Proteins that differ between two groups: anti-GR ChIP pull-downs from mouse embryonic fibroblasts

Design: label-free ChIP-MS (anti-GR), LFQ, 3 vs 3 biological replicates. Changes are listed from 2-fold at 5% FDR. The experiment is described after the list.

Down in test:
- Smarcd3 (SWI/SNF-related matrix-associated actin-dependent regulator of chromatin subfamily D member 3); 4x, 3/3 agree, q=0.0002
- Arid1a (AT-rich interactive domain-containing protein 1A); 3.6x, 3/3 agree, q=0.005
- Smarcd2 (SWI/SNF-related matrix-associated actin-dependent regulator of chromatin subfamily D member 2); 3.2x, 3/3 agree, q=0.001
- Cebpb (CCAAT/enhancer-binding protein beta); 3.1x, 3/3 agree, q=0.001
- Crebbp (Histone lysine acetyltransferase CREBBP); 2.6x, 3/3 agree, q=0.007
- Smarce1 (SWI/SNF-related matrix-associated actin-dependent regulator of chromatin subfamily E member 1); 2.5x, 3/3 agree, q=0.007
- Dpf2 (Zinc finger protein ubi-d4); 2.3x, 2/2 agree, q=0.007
- Fkbp5 (Peptidyl-prolyl cis-trans isomerase FKBP5); 2.3x, 3/3 agree, q=0.001
- Ep300 (Histone acetyltransferase p300); 2.1x, 3/3 agree, q=0.03
- Smarca4 (SWI/SNF-related matrix-associated actin-dependent regulator of chromatin subfamily A member 4); 2.1x, 3/3 agree, q=0.001
- Ahdc1 (Transcription factor Gibbin); 2.1x, 3/3 agree, q=0.007

What differed: GR-DZn mutant vs wild-type, anti-GR pull-down. GR-DZn mice carry a point mutation in the zinc-finger DNA-binding domain of the glucocorticoid receptor. The mutation stops GR from recognizing its DNA response elements but leaves its ability to tether to other transcription factors through protein contacts. Using these mice, the study found that direct DNA binding is required for both gene activation and repression, including repression of inflammatory genes, contrary to the prevailing view that repression works through tethering. Embryonic fibroblasts from mutant and wild-type mice were subjected to anti-GR chromatin immunoprecipitation, and the co-purifying proteins were compared by label-free mass spectrometry.

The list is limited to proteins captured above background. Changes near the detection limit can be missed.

The proteins recovered less with mutant GR are mainly subunits of the SWI/SNF (BAF) chromatin-remodelling complex: Smarca4, Arid1a, Smarcd2, Smarcd3, Smarce1 and Dpf2. The histone acetyltransferases p300 and CBP and the transcription factor C/EBP-beta are also lower. GR itself was recovered somewhat less from mutant cells, and Fkbp5 is a classic glucocorticoid-induced gene, so part of these differences may reflect bait amount or expression rather than complex assembly alone.